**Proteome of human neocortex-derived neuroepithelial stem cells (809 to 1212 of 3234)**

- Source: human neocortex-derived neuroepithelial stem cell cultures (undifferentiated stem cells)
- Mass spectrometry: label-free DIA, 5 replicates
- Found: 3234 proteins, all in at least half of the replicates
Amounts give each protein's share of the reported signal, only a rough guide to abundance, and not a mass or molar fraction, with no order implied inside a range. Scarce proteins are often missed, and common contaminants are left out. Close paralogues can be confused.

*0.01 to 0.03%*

- AAMDC
- AASS
- ABAT
- ABCE1
- ABCF1
- ABR
- ACACA
- ACAD9
- ACOT9
- ACOX1
- ACSL4
- ACTL6A
- ACTN2
- ACTR1A
- ADAM9
- ADRM1
- ADSL
- ADSS2
- AHCYL1
- AIFM1
- AIMP1
- AK2
- AKAP12
- AKR7A2
- ALCAM
- ALDH4A1
- ALDH6A1
- ANP32CP
- AP1G1
- AP1M1
- AP2A2
- AP2S1
- AP3B1
- ARF6
- ARHGAP1
- ARL1
- ARL2BP
- ARPC1A
- ARPC1B
- ARSB
- ATP1B3
- ATP5F1D
- ATP5PD
- ATP6V1B1
- ATP6V1E1
- BAX
- BBS1
- CAPZA1
- CAPZA2
- CARS1
- CBR3
- CBX3
- CCAR2
- CCDC124
- CCS
- CD151
- CDC37
- CDC5L
- CFAP20
- CHD4
- CIAPIN1
- CKAP5
- CLINT1
- CMBL
- CMPK1
- COL6A2
- COL8A1
- COLGALT1
- COPB1
- COPG1
- COPG2
- COPS3
- COPS8
- CORO1B
- CPSF6
- CRK
- CRYZ
- CSNK2A1
- CTPS1
- CTSA
- CTSZ
- CUL3
- CYB5B
- CYC1
- CYFIP1
- CYRIB
- DBNL
- DCLK1
- DCXR
- DDX21
- DDX23
- DDX39B
- DDX42
- DHRS7
- DIABLO
- DNAJA1
- DNAJA2
- DNAJB1
- DNAJB11
- DNAJC7
- DNM1L
- DNM2
- DPM1
- DYNC1LI1
- ECHDC1
- ECHS1
- EFTUD2
- EHD4
- EIF3E
- EIF3G
- EIF3H
- EIF3J
- EIF3K
- EIF4A2
- EIF4G2
- EIF5B
- EIF6
- EMC1
- EML1
- EML4
- EPHA2
- ERGIC1
- ERLIN2
- EVL
- FADS2
- FAF2
- FAH
- FARSA
- FARSB
- FBXO47
- FKBP8
- FLII
- FSTL1
- G3BP1
- GCLM
- GCN1
- GFPT1
- GFPT2
- GGCT
- GGH
- GLB1
- GLIPR2
- GMDS
- GMPPB
- GMPR2
- GMPS
- GNAO1
- GPS1
- GPX1
- GRB2
- GRSF1
- GSPT1
- GYG1
- H2BC15
- HAT1
- HDGF
- HDGFL2
- HEBP1
- HEBP2
- HM13
- HNRNPAB
- HNRNPH1
- HSDL2
- HUWE1
- IARS1
- IDH3A
- IGF2BP2
- IGF2BP3
- IGF2R
- ILK
- INA
- IPO7
- IST1
- ITGA3
- ITGAV
- ITGB5
- KIF2A
- KYAT3
- L3HYPDH
- LAMC1
- LAMTOR4
- LANCL1
- LARP1
- LBR
- LGALS3BP
- LMAN1
- LMOD1
- LNPEP
- LONP1
- LRRC47
- LSM6
- LSM7
- LUC7L2
- LYPLA1
- LYPLAL1
- MACROH2A2
- MAGED2
- MAP1A
- MAP2
- MAPRE3
- MAT2B
- MBNL2
- MCM4
- MCM6
- MCM7
- MESD
- MLEC
- MRI1
- MRTO4
- MTCH2
- MTDH
- MTHFD1L
- MTPN
- MYDGF
- MYLK
- MYO1B
- NAA15
- NAE1
- NAGA
- NAMPT
- NANS
- NCBP1
- NCKAP1
- NCLN
- NCSTN
- NDUFA10
- NDUFA4
- NDUFB3
- NDUFS1
- NDUFV1
- NDUFV2
- NIPSNAP1
- NIT2
- NME3
- NMT1
- NOLC1
- NOP58
- NSDHL
- NT5C2
- NT5DC2
- NUDCD2
- NUDT21
- NUMA1
- NUP210
- NUP93
- OAT
- OPA1
- OXCT1
- P4HA1
- P4HA2
- PABPC4
- PACSIN2
- PAK2
- PAPSS1
- PC
- PCNP
- PCYOX1
- PDCD4
- PDCD6IP
- PDLIM1
- PDLIM4
- PFDN2
- PFKM
- PGM3
- PGP
- PHF5A
- PICALM
- PIR
- PITPNB
- PLBD2
- PLCD1
- PLOD1
- PLPBP
- PM20D2
- PMPCB
- PMVK
- PNP
- POR
- PPA2
- PPP1R7
- PPP2R2A
- PPT1
- PRAF2
- PRKAG1
- PRKAR1A
- PRKRA
- PRMT5
- PRPF6
- PRPSAP2
- PSMB3
- PSMC3
- PSMD12
- PSMD5
- PSMD6
- PSMD9
- PSPC1
- PTBP2
- PTGR1
- PTPA
- PYGL
- QARS1
- QDPR
- QKI
- RAB10
- RAB11B
- RAB14
- RAB3GAP2
- RAB6A
- RAD23A
- RBM12
- REEP5
- RHEB
- RHOA
- RIC8A
- RPA1
- RPL21
- RPS24
- RPS27
- RSL1D1
- SACM1L
- SAE1
- SAP18
- SCAMP3
- SCRIB
- SDHA
- SEC11A
- SEC13
- SELENBP1
- SF3B2
- SFXN3
- SGSH
- SH3GLB1
- SHMT1
- SKIC8
- SLC25A11
- SLC25A13
- SLC25A24
- SLC35B2
- SLIRP
- SMARCA5
- SNRNP40
- SNRPD1
- SNX1
- SOD2
- SORBS2
- SPAG9
- SPARC
- SPCS3
- SRM
- SRP54
- SRP68
- SRP72
- SRPRB
- SRRM2
- SSR1
- STOML2
- STRBP
- SUCLG1
- SUMO1
- SWAP70
- SYNGR2
- SYPL1
- TBCA
- TBCD
- TFRC
- THRAP3
- TIGAR
- TM9SF3
- TM9SF4
- TMED4
- TMED7
- TMED9
- TMEM33
- TMOD3
- TMT1A
- TNKS1BP1
- TOP2B
- TP53I3
- TRA2B
- TSG101
- TSN
- TTC1
- TTLL12
- TWF1
- TWF2
- TXNL1
- UAP1
- UBA3
- UBA6
- UBAP2L
- UBE2K
- UBE2L3
- UBLCP1
- UBQLN2
- UFM1
- UPP1
- UROD
- USO1
- USP7
- USP9X
- VLDLR
- VPS29
- WFS1
- WLS